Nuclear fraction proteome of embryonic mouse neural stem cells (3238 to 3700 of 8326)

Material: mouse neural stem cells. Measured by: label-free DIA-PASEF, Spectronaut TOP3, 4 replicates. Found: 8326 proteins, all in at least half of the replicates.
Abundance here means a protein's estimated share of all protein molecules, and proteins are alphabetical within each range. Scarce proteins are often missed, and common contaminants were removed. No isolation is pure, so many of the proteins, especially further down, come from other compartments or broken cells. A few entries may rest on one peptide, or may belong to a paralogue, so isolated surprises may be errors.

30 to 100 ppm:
• Aars1
• Abcd2
• Abcg2
• Acaca
• Acad11
• Acat2
• Acbd5
• Adgrl2
• Adss2
• Afg2a
• Ahsa2
• Aida
• Aimp2
• Akap9
• Akr7a2
• Aldh3a2
• Alg5
• Alyref2
• Ankmy2
• Ankrd46
• Anxa6
• Ap1m1
• Ap3b1
• Aplf
• App
• Aprt
• Arfgef1
• Arg1
• Arhgef12
• Arid3a
• Arih1
• Arl6ip4
• Arl8a
• Arln
• Armc8
• Asxl3
• Atl2
• Atp1a3
• Atp6v1e1
• Atp6v1f
• Atxn2
• Auh
• Aurka
• Auts2
• B3galt6
• B9d1
• Bach1
• Bag1
• Bag2
• Bag5
• Bcat1
• Bhlhe22
• Bphl
• Brk1
• Brms1
• C2cd5
• Ca2
• Cacfd1
• Cachd1
• Cacna2d1
• Camsap2
• Cand2
• Cc2d1a
• Ccdc117
• Ccdc22
• Ccdc6
• Ccnh
• Ccnk
• Ccnq
• Ccsap
• Cd34
• Cd93
• Cdc45
• Cdk4
• Cdt1
• Cecr2
• Cenpk
• Cenpp
• Cenpt
• Cenpx
• Cep57
• Cers2
• Cers6
• Chchd2
• Chmp3
• Chp1
• Chpf
• Chpt1
• Cir1
• Clcc1
• Clic4
• Clip2
• Clk3
• Clspn
• Cluap1
• Cmpk1
• Cndp2
• Cnot6l
• Cnst
• Col18a1
• Col4a2
• Commd4
• Copg1
• Copg2
• Cox7b
• Cpd
• Cpt2
• Creb5
• Creld2
• Ctif
• Ctps1
• D8Ertd738e
• Dab2ip
• Dclk2
• Dcun1d1
• Ddx20
• Def6
• Degs1
• Dennd1a
• Dhodh
• Dhx40
• Diaph1
• Dmrt3
• Dnaaf10
• Dnajb6
• Dnajc3
• Dock6
• Dpm1
• Dpp3
• DSCC1
• Dync2h1
• Ebf3
• Edem3
• Eefsec
• Eif1
• Eif2b4
• Elovl5
• Eme1
• Eml1
• Eno2
• Ercc1
• Ercc4
• Erlin1
• Esyt1
• Exoc3
• Exoc7
• Exoc8
• Extl2
• FAM120A
• Fam133b
• Fam171a2
• Fam210a
• Fam241b
• Fam98a
• Fbxo38
• Ferry3
• Fhod3
• Fsd1
• Fut11
• G6pc3
• Gabarap
• Gabarapl2
• Gba1
• Gcat
• Gde1
• Gfod2
• Gga1
• Gigyf2
• Gja1
• Gnl3l
• Gns
• Golga5
• Golga7
• Golim4
• Golm2
• Gpatch8
• Gpm6a
• Gprasp1
• Gtf2h3
• Haus8
• Henmt1
• Hmox1
• Homer1
• Hsbp1
• Hspa12b
• Ice1
• Ift140
• Ift88
• Igbp1
• Igfbp5
• Ilkap
• Ing4
• Insr
• Insrr
• Iqgap1
• Irf3
• Irgq
• Irs1
• Isoc2a
• Itch
• Itgb8
• Jade1
• Jarid2
• Josd2
• Kbtbd11
• Kif18b
• Kif21b
• Kirrel1
• Klhdc4
• Klhl11
• L3mbtl2
• L3mbtl3
• Ldah
• Leng1
• Lin54
• Lix1l
• Lman2l
• Lmf2
• Lrp1b
• Lsm12
• Lyz1
• M6pr
• Maco1
• Madd
• Magi3
• Magt1
• Map4k3
• Marchf5
• Mars1
• Mat2a
• Mavs
• Mbd1
• Mcm3ap
• Med26
• Meis2
• Mettl9
• Mfn1
• Mfsd10
• Micos13
• Mios
• Mipep
• Mlh1
• Mospd2
• Mphosph6
• Mpped1
• Mras
• Mrfap1
• Mrpl1
• Mrpl13
• Mrpl21
• Mrpl27
• Mrpl3
• Mrpl58
• Mrpl9
• Mrps11
• Mrps14
• Mrps17
• Mrps24
• Mtap
• Mtif2
• Mtor
• Mydgf
• Mzt2
• Naa20
• Naa35
• Napg
• Ncaph2
• Ncln
• Ndufa5
• Nectin2
• Neurod6
• Neurog2
• Nf2
• Nhsl2
• Nid1
• Nme7
• Npc2
• Nr2c1
• Nsfl1c
• Opa3
• Osbp
• Osbpl8
• Oscp1
• Papola
• Parl
• Pcgf1
• Pdcl3
• Pdzd8
• Pfdn5
• Phc1
• Phf20
• Pias1
• Pigu
• Pik3c2a
• Pik3r4
• Pip4k2b
• Pknox1
• Pknox2
• Pkp4
• Pld3
• Polr2i
• Polr2k
• Pon2
• Ppard
• Ppfia2
• Ppm1l
• Ppp4r3a
• Prkar2b
• Proser1
• Prrx1
• Psmc3ip
• Ptcd2
• Ptgis
• Ptk2
• Pttg1ip
• Purb
• Pwwp2a
• Pxdn
• Pygb
• Q3TQI7 Splicing factor C9orf78 homolog
• Rab12
• Rad23b
• Rad54l
• Rai1
• Ralgapb
• Rb1
• Rbl1
• Rbm28
• Reep2
• Rfxank
• Rhbdd1
• Rhoc
• Rmdn3
• Rnasel
• Rp2
• rp9
• Rps21
• Rrp36
• Rsl24d1
• Rsrp1
• Rybp
• Sae1
• Samd4a
• Samhd1
• Sart3
• Sbf2
• Scamp1
• Scamp4
• Scd2
• Sco1
• Sde2
• Senp1
• Septin10
• Sfmbt1
• Shisa2
• Slc20a2
• Slc6a1
• Slc7a1
• Slc7a6
• Smad2
• Smad5
• Smarcal1
• Smoc1
• Snip1
• Snrk
• Snx12
• Snx3
• Snx9
• Sp9
• Spast
• Spin4
• Spindoc
• Spryd4
• Sri
• Ss18
• St3gal2
• Stam
• Stmn1
• Ston2
• Stox2
• Stx17
• Stx5
• Supt20h
• Synj2bp
• Sypl1
• Tacc3
• Taf10
• Taf11
• Tasor2
• Tax1bp1
• Tcaf1
• Tefm
• Thada
• Thap12
• Thop1
• Tle3
• Tmem14c
• Tmem259
• Tmem263
• Tmem35a
• Tmem9
• Toe1
• Tor1aip2
• Tp53bp2
• Trub1
• Tspyl4
• Tsr1
• Ttc14
• Ttc21b
• Ttll12
• Tubg1
• Txndc15
• Ube2e1
• Ube2g2
• Ube4a
• Ubfd1
• Upf2
• Use1
• Usp14
• Vash1
• Vbp1
• Vps29
• Vps51
• Vps52
• Vrk2
• Wasf1
• Wdr26
• Wdr55
• Wls
• Xpo7
• Yaf2
• Yap1
• Yipf3
• Zcchc10
• Zfp292
• Zfp60
• Zfpl1
• Znf106
• Znf316
• Znf592
• Znf598
• Zscan26

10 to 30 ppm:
• Bccip
• Casp9
• Cd63
• Edc3
• Efl1
• Etfdh
• Fzd2
• Hpcal1
• Kif21a
• Krt19
• Krtcap2
• Mgst3
• Naxe
• Pak3
• Ppp1r21
• Q5XFZ0 UPF0711 protein C18orf21 homolog
• Shroom2
• Taco1
• Tfap2c
• Ticrr
• Tmem260